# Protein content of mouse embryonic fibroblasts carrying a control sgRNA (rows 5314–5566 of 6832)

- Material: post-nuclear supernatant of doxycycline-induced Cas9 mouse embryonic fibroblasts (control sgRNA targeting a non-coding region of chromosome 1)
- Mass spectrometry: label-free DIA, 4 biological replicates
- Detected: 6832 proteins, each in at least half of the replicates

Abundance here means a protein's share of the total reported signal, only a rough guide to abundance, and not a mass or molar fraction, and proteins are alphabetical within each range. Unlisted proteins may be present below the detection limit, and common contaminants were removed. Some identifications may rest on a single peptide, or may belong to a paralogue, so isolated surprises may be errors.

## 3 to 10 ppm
{"Symbol": "2410002F23Rik", "Accession": "Q3TE80"}
{"Symbol": "Acox3", "Accession": "Q9EPL9"}
{"Symbol": "Adarb1", "Accession": "Q91ZS8"}
{"Symbol": "Aen", "Accession": "Q9CZI9"}
{"Symbol": "Agpat2", "Accession": "Q8K3K7"}
{"Symbol": "Ajuba", "Accession": "Q91XC0"}
{"Symbol": "Amotl2", "Accession": "Q8K371"}
{"Symbol": "Ankrd11", "Accession": "E9Q4F7"}
{"Symbol": "Ankrd40", "Accession": "Q5SUE8"}
{"Symbol": "Ankrd54", "Accession": "Q91WK7"}
{"Symbol": "Anks1a", "Accession": "P59672"}
{"Symbol": "Ankzf1", "Accession": "Q80UU1"}
{"Symbol": "Apex2", "Accession": "Q68G58"}
{"Symbol": "Aph1a", "Accession": "Q8BVF7"}
{"Symbol": "Aplp2", "Accession": "Q06335"}
{"Symbol": "Appbp2", "Accession": "Q9DAX9"}
{"Symbol": "Arhgap24", "Accession": "Q8C4V1"}
{"Symbol": "Arrdc1", "Accession": "Q99KN1"}
{"Symbol": "Atg101", "Accession": "Q9D8Z6"}
{"Symbol": "Atg9a", "Accession": "Q68FE2"}
{"Symbol": "Atr", "Accession": "Q9JKK8"}
{"Symbol": "Atxn1", "Accession": "P54254"}
{"Symbol": "Avl9", "Accession": "Q80U56"}
{"Symbol": "B3galnt1", "Accession": "Q920V1"}
{"Symbol": "B4galt7", "Accession": "Q8R087"}
{"Symbol": "Bap1", "Accession": "Q99PU7"}
{"Symbol": "Baz1b", "Accession": "Q9Z277"}
{"Symbol": "Becn1", "Accession": "O88597"}
{"Symbol": "Bmp1", "Accession": "P98063"}
{"Symbol": "Bmpr2", "Accession": "O35607"}
{"Symbol": "Brms1l", "Accession": "Q3U1T3"}
{"Symbol": "C2cd2", "Accession": "E9Q3C1"}
{"Symbol": "Card19", "Accession": "Q9D1I2"}
{"Symbol": "Cavin3", "Accession": "Q91VJ2"}
{"Symbol": "Cbr3", "Accession": "Q8K354"}
{"Symbol": "Cby1", "Accession": "Q9D1C2"}
{"Symbol": "Ccdc127", "Accession": "Q3TC33"}
{"Symbol": "Ccdc9", "Accession": "Q8VC31"}
{"Symbol": "Ccnb2", "Accession": "P30276"}
{"Symbol": "Ccndbp1", "Accession": "Q3TVC7"}
{"Symbol": "Cdt1", "Accession": "Q8R4E9"}
{"Symbol": "Cep131", "Accession": "Q62036"}
{"Symbol": "Cetn2", "Accession": "Q9R1K9"}
{"Symbol": "Chd6", "Accession": "A3KFM7"}
{"Symbol": "Chmp4c", "Accession": "Q9D7F7"}
{"Symbol": "Chtf8", "Accession": "P0CG15"}
{"Symbol": "Ciao2b", "Accession": "Q9D187"}
{"Symbol": "Cmss1", "Accession": "Q9CZT6"}
{"Symbol": "Cmtm6", "Accession": "Q9CZ69"}
{"Symbol": "Commd7", "Accession": "Q8BG94"}
{"Symbol": "Coq3", "Accession": "Q8BMS4"}
{"Symbol": "Coq9", "Accession": "Q8K1Z0"}
{"Symbol": "Crls1", "Accession": "Q80ZM8"}
{"Symbol": "Cry1", "Accession": "P97784"}
{"Symbol": "Cwf19l2", "Accession": "Q8BG79"}
{"Symbol": "Cyb561d2", "Accession": "Q9WUE3"}
{"Symbol": "Cyth2", "Accession": "P63034"}
{"Symbol": "Dapk2", "Accession": "Q8VDF3"}
{"Symbol": "Desi1", "Accession": "Q9CQT7"}
{"Symbol": "Dis3l", "Accession": "Q8C0S1"}
{"Symbol": "Dnal4", "Accession": "Q9DCM4"}
{"Symbol": "Dnm3", "Accession": "Q8BZ98"}
{"Symbol": "Dsn1", "Accession": "Q9CYC5"}
{"Symbol": "Ebf3", "Accession": "O08791"}
{"Symbol": "Ecd", "Accession": "Q9CS74"}
{"Symbol": "Eef2k", "Accession": "O08796"}
{"Symbol": "Eef2kmt", "Accession": "Q3UZW7"}
{"Symbol": "Elovl1", "Accession": "Q9JLJ5"}
{"Symbol": "Eml2", "Accession": "Q7TNG5"}
{"Symbol": "Enpp5", "Accession": "Q9EQG7"}
{"Symbol": "Epb41l5", "Accession": "Q8BGS1"}
{"Symbol": "Esco2", "Accession": "Q8CIB9"}
{"Symbol": "Fam193a", "Accession": "Q8CGI1"}
{"Symbol": "Fam234a", "Accession": "Q8C0Z1"}
{"Symbol": "Fam3a", "Accession": "Q9D8T0"}
{"Symbol": "Fanci", "Accession": "Q8K368"}
{"Symbol": "Fbxo7", "Accession": "Q3U7U3"}
{"Symbol": "Fosl1", "Accession": "P48755"}
{"Symbol": "Foxc2", "Accession": "Q61850"}
{"Symbol": "Foxred1", "Accession": "Q3TQB2"}
{"Symbol": "Fra10ac1", "Accession": "Q8BP78"}
{"Symbol": "Frmd6", "Accession": "Q8C0V9"}
{"Symbol": "Gata3", "Accession": "P23772"}
{"Symbol": "Gdap2", "Accession": "Q9DBL2"}
{"Symbol": "Gigyf1", "Accession": "Q99MR1"}
{"Symbol": "Gle1", "Accession": "Q8R322"}
{"Symbol": "Gnb4", "Accession": "P29387"}
{"Symbol": "Gpr89", "Accession": "Q8BS95"}
{"Symbol": "Grk6", "Accession": "O70293"}
{"Symbol": "Gtf2a1", "Accession": "Q99PM3"}
{"Symbol": "Gtf2h3", "Accession": "Q8VD76"}
{"Symbol": "Hcfc2", "Accession": "Q9D968"}
{"Symbol": "Hdac8", "Accession": "Q8VH37"}
{"Symbol": "Herc2", "Accession": "Q4U2R1"}
{"Symbol": "Hjurp", "Accession": "Q6PG16"}
{"Symbol": "Hmces", "Accession": "Q8R1M0"}
{"Symbol": "Hmgn3", "Accession": "Q9DCB1"}
{"Symbol": "Hnrnph3", "Accession": "D3YWT1"}
{"Symbol": "Homer1", "Accession": "Q9Z2Y3"}
{"Symbol": "Hps6", "Accession": "Q8BLY7"}
{"Symbol": "Hsd17b11", "Accession": "Q9EQ06"}
{"Symbol": "Igsf3", "Accession": "Q6ZQA6"}
{"Symbol": "Ints14", "Accession": "Q8R3P6"}
{"Symbol": "Isg20l2", "Accession": "Q3U1G5"}
{"Symbol": "Kcmf1", "Accession": "Q80UY2"}
{"Symbol": "Kiaa2013", "Accession": "Q91X21"}
{"Symbol": "Klc3", "Accession": "Q91W40"}
{"Symbol": "Kmt2d", "Accession": "Q6PDK2"}
{"Symbol": "Lgr4", "Accession": "A2ARI4"}
{"Symbol": "Lin54", "Accession": "Q571G4"}
{"Symbol": "Lmbrd1", "Accession": "Q8K0B2"}
{"Symbol": "Lmf1", "Accession": "Q3U3R4"}
{"Symbol": "Lsm5", "Accession": "P62322"}
{"Symbol": "Mcc", "Accession": "G3UW40"}
{"Symbol": "Mdp1", "Accession": "Q9D967"}
{"Symbol": "Med13", "Accession": "Q5SWW4"}
{"Symbol": "Med26", "Accession": "Q7TN02"}
{"Symbol": "Med30", "Accession": "Q9CQI9"}
{"Symbol": "Mettl21A", "Accession": "Q9CQL0"}
{"Symbol": "Mgme1", "Accession": "Q9CXC3"}
{"Symbol": "Micall1", "Accession": "Q8BGT6"}
{"Symbol": "Miga2", "Accession": "Q8BK03"}
{"Symbol": "Mmaa", "Accession": "Q8C7H1"}
{"Symbol": "Mmadhc", "Accession": "Q99LS1"}
{"Symbol": "Mphosph6", "Accession": "Q9D1Q1"}
{"Symbol": "Mphosph8", "Accession": "Q3TYA6"}
{"Symbol": "Msln", "Accession": "Q61468"}
{"Symbol": "mt-Nd3", "Accession": "P03899"}
{"Symbol": "Mterf2", "Accession": "Q8BKY8"}
{"Symbol": "Mtmr1", "Accession": "Q9Z2C4"}
{"Symbol": "Myo10", "Accession": "F8VQB6"}
{"Symbol": "Nckap5l", "Accession": "Q6GQX2"}
{"Symbol": "Ndufab1", "Accession": "Q9CR21"}
{"Symbol": "Nfatc1", "Accession": "O88942"}
{"Symbol": "Nfil3", "Accession": "O08750"}
{"Symbol": "Nfyb", "Accession": "P63139"}
{"Symbol": "Nifk", "Accession": "Q91VE6"}
{"Symbol": "Nr2c1", "Accession": "Q505F1"}
{"Symbol": "Nxt1", "Accession": "Q9QZV9"}
{"Symbol": "Oard1", "Accession": "Q8R5F3"}
{"Symbol": "Ociad2", "Accession": "Q9D8W7"}
{"Symbol": "Ogn", "Accession": "Q62000"}
{"Symbol": "Optn", "Accession": "Q8K3K8"}
{"Symbol": "Orc2", "Accession": "Q60862"}
{"Symbol": "Orc5", "Accession": "Q9WUV0"}
{"Symbol": "Osbpl5", "Accession": "Q9ER64"}
{"Symbol": "Pan2", "Accession": "Q8BGF7"}
{"Symbol": "Pan3", "Accession": "Q640Q5"}
{"Symbol": "Paox", "Accession": "Q8C0L6"}
{"Symbol": "Pef1", "Accession": "Q8BFY6"}
{"Symbol": "Pfkfb4", "Accession": "Q6DTY7"}
{"Symbol": "Phaf1", "Accession": "Q922R1"}
{"Symbol": "Phlda3", "Accession": "Q9WV95"}
{"Symbol": "Pign", "Accession": "Q9R1S3"}
{"Symbol": "Pip4k2a", "Accession": "O70172"}
{"Symbol": "Plat", "Accession": "P11214"}
{"Symbol": "Pms1", "Accession": "Q8K119"}
{"Symbol": "Pnpla6", "Accession": "Q3TRM4"}
{"Symbol": "Pnpla8", "Accession": "Q8K1N1"}
{"Symbol": "Pomgnt1", "Accession": "Q91X88"}
{"Symbol": "Prelid1", "Accession": "Q8R107"}
{"Symbol": "Prkdc", "Accession": "P97313"}
{"Symbol": "Prmt9", "Accession": "Q3U3W5"}
{"Symbol": "Ptp4a1", "Accession": "Q63739"}
{"Symbol": "Pusl1", "Accession": "A2ADA5"}
{"Symbol": "Q8K039", "Accession": "Q8K039"}
{"Symbol": "Q91WD4", "Accession": "Q91WD4"}
{"Symbol": "Qser1", "Accession": "A0A338P6K9"}
{"Symbol": "R3hcc1", "Accession": "Q8BSI6"}
{"Symbol": "R3hcc1l", "Accession": "Q8BJM3"}
{"Symbol": "Rapgef1", "Accession": "A0A5F8MPI9"}
{"Symbol": "Rapgef6", "Accession": "Q5NCJ0"}
{"Symbol": "Rarg", "Accession": "P18911"}
{"Symbol": "Rassf2", "Accession": "Q8BMS9"}
{"Symbol": "Rassf8", "Accession": "Q8CJ96"}
{"Symbol": "Rbm47", "Accession": "Q91WT8"}
{"Symbol": "Rilpl1", "Accession": "Q9JJC6"}
{"Symbol": "Rimoc1", "Accession": "Q8BR90"}
{"Symbol": "Rlim", "Accession": "Q9WTV7"}
{"Symbol": "Rmc1", "Accession": "Q8VC42"}
{"Symbol": "Rnaseh1", "Accession": "O70338"}
{"Symbol": "Rnf168", "Accession": "Q80XJ2"}
{"Symbol": "Rnf187", "Accession": "Q8BFX1"}
{"Symbol": "Rps6ka5", "Accession": "Q8C050"}
{"Symbol": "Rrp15", "Accession": "Q9CYX7"}
{"Symbol": "Rufy2", "Accession": "Q8R4C2"}
{"Symbol": "Sacs", "Accession": "Q9JLC8"}
{"Symbol": "Sc5d", "Accession": "O88822"}
{"Symbol": "Scamp1", "Accession": "Q8K021"}
{"Symbol": "Sestd1", "Accession": "Q80UK0"}
{"Symbol": "Slc1a3", "Accession": "P56564"}
{"Symbol": "Slc23a2", "Accession": "Q9EPR4"}
{"Symbol": "Slc27a1", "Accession": "Q60714"}
{"Symbol": "Slc39a1", "Accession": "Q9QZ03"}
{"Symbol": "Slc49a4", "Accession": "Q8BFQ6"}
{"Symbol": "Slc7a11", "Accession": "Q9WTR6"}
{"Symbol": "Sp2", "Accession": "Q9D2H6"}
{"Symbol": "Spg7", "Accession": "Q3ULF4"}
{"Symbol": "Spire1", "Accession": "Q52KF3"}
{"Symbol": "Srf", "Accession": "Q9JM73"}
{"Symbol": "Ssbp3", "Accession": "Q9D032"}
{"Symbol": "Ssbp4", "Accession": "Q3U4B1"}
{"Symbol": "Stag1", "Accession": "Q9D3E6"}
{"Symbol": "Steap1", "Accession": "Q9CWR7"}
{"Symbol": "Stx16", "Accession": "Q8BVI5"}
{"Symbol": "Stx2", "Accession": "Q00262"}
{"Symbol": "Sun1", "Accession": "Q9D666"}
{"Symbol": "Supt3", "Accession": "Q8BVY4"}
{"Symbol": "Supt7l", "Accession": "Q9CZV5"}
{"Symbol": "Taf6l", "Accession": "Q8R2K4"}
{"Symbol": "Taok2", "Accession": "Q6ZQ29"}
{"Symbol": "Tarbp1", "Accession": "E9Q368"}
{"Symbol": "Tdp2", "Accession": "Q9JJX7"}
{"Symbol": "Terf2ip", "Accession": "Q91VL8"}
{"Symbol": "Tesk2", "Accession": "Q8VCT9"}
{"Symbol": "Tlr2", "Accession": "Q9QUN7"}
{"Symbol": "Tmem164", "Accession": "Q6PHN7"}
{"Symbol": "Tmem205", "Accession": "Q91XE8"}
{"Symbol": "Tmem62", "Accession": "Q8BXJ9"}
{"Symbol": "Tnfaip3", "Accession": "Q60769"}
{"Symbol": "Tnrc18", "Accession": "Q80WC3"}
{"Symbol": "Traf6", "Accession": "P70196"}
{"Symbol": "Trappc2b", "Accession": "Q8R3W2"}
{"Symbol": "Trim24", "Accession": "Q64127"}
{"Symbol": "Trim27", "Accession": "Q62158"}
{"Symbol": "Trnau1ap", "Accession": "Q80VC6"}
{"Symbol": "Tsc22d1", "Accession": "P62500"}
{"Symbol": "Ttc17", "Accession": "E9PVB5"}
{"Symbol": "Ugcg", "Accession": "O88693"}
{"Symbol": "Ugt1a6", "Accession": "Q64435"}
{"Symbol": "Ulk1", "Accession": "O70405"}
{"Symbol": "Ung", "Accession": "P97931"}
{"Symbol": "Uri1", "Accession": "Q3TLD5"}
{"Symbol": "Uxt", "Accession": "Q9WTZ0"}
{"Symbol": "Vcf1", "Accession": "A2A6P4"}
{"Symbol": "Vps37a", "Accession": "Q8CHS8"}
{"Symbol": "Vps8", "Accession": "Q0P5W1"}
{"Symbol": "Wdr7", "Accession": "Q920I9"}
{"Symbol": "Wdr73", "Accession": "Q9CWR1"}
{"Symbol": "Wdtc1", "Accession": "Q80ZK9"}
{"Symbol": "Wwtr1", "Accession": "Q9EPK5"}
{"Symbol": "Yes1", "Accession": "Q04736"}
{"Symbol": "Zcchc24", "Accession": "B2RVL6"}
{"Symbol": "Zcchc4", "Accession": "Q8BKW4"}
{"Symbol": "Zcchc9", "Accession": "Q8R1J3"}
{"Symbol": "Zfp512b", "Accession": "Q6PHP4"}
{"Symbol": "Zfp91", "Accession": "Q62511"}
{"Symbol": "Zfpm2", "Accession": "Q8CCH7"}
{"Symbol": "Znf219", "Accession": "Q6IQX8"}
{"Symbol": "Znf385a", "Accession": "Q8VD12"}
{"Symbol": "Znf512", "Accession": "Q69Z99"}
{"Symbol": "Znf655", "Accession": "Q9CZP3"}
{"Symbol": "Znf830", "Accession": "Q8R1N0"}